Danio rerio Amine oxidase (aoc2)

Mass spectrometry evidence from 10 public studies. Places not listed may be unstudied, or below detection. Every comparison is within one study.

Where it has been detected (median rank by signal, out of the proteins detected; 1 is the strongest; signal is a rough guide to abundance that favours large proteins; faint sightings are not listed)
  gastrointestinal tract — no. 29 of 1700 (1 study)
  liver — no. 170 of 3000 (2 studies, 120 to 220)
  larva — no. 560 of 6000 (1 study)
  atrium — no. 940 of 5300 (1 study)
  gut — no. 290 of 480 (1 study)
  ventricle — no. 1200 of 5000 (1 study)
  larval trunk — no. 2200 of 5700 (1 study)
  embryo — no. 3700 of 7700 (1 study)

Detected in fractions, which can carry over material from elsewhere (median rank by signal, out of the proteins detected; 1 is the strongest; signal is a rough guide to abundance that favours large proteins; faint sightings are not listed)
  skeletal muscle, mitochondria — no. 280 of 1100 (1 study)

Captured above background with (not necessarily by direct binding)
  ventricles of adult zebrafish hearts | fully decellularized vs native whole ventricles | quantified only in fully decellularized (n=3)